== Serine/threonine-protein kinase HAL4/SAT4 (SAT4) in Saccharomyces cerevisiae ==

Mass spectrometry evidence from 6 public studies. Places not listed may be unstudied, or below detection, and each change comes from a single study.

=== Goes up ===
- Saccharomyces cerevisiae anchor-away strain cells | 42 °C for 30 min vs 25 °C, control strain | quantified only in Control 42C (n=3)
- Saccharomyces cerevisiae cells | 30 min recovery vs YPE growth, wild type | 1.6-fold (n=3)
- Saccharomyces cerevisiae cells | 2 h recovery vs YPE growth, wild type | 1.9-fold (n=3)
- mitochondria isolated from Saccharomyces cerevisiae YPH499 cells | 37 °C vs 23 °C in wild type | 2-fold (n=4)

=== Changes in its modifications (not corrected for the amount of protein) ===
- S155 phosphorylation (P25333): Saccharomyces cerevisiae wild-type cells grown in synthetic dextrose complete medium | nitrogen starvation vs exponential growth, wild type | 3.7-fold higher (n=6)
- S158 phosphorylation (P25333): Saccharomyces cerevisiae wild-type cells grown in synthetic dextrose complete medium | nitrogen starvation vs exponential growth, wild type | 2.6-fold higher (n=6)
- S160 phosphorylation (P25333): Saccharomyces cerevisiae wild-type cells grown in synthetic dextrose complete medium | nitrogen starvation vs exponential growth, wild type | 3.2-fold higher (n=6)
- S360 phosphorylation (P25333): Saccharomyces cerevisiae wild-type cells grown in synthetic dextrose complete medium | nitrogen starvation vs exponential growth, wild type | 3.7-fold lower (n=6)
- S81 phosphorylation (P25333): Saccharomyces cerevisiae wild-type cells grown in synthetic dextrose complete medium | nitrogen starvation vs exponential growth, wild type | 1.6-fold lower (n=6)
- T15 phosphorylation (P25333): Saccharomyces cerevisiae wild-type cells grown in synthetic dextrose complete medium | nitrogen starvation vs exponential growth, wild type | 3.1-fold lower (n=6)
- T68 phosphorylation (P25333): Saccharomyces cerevisiae cells grown in synthetic dextrose complete medium | rapamycin for 1 h vs untreated, in npr1 deletion cells | 1.8-fold higher (n=3)
- T68 phosphorylation (P25333): Saccharomyces cerevisiae cells grown in SD medium | 8 days of starvation vs exponential growth, both untreated | 4.9-fold higher (n=3)
- T68 phosphorylation (P25333): Saccharomyces cerevisiae wild-type cells grown in synthetic dextrose complete medium | nitrogen starvation vs exponential growth, wild type | 4.3-fold lower (n=6)
- T73 phosphorylation (P25333): Saccharomyces cerevisiae wild-type cells grown in synthetic dextrose complete medium | nitrogen starvation vs exponential growth, wild type | 2.8-fold lower (n=6)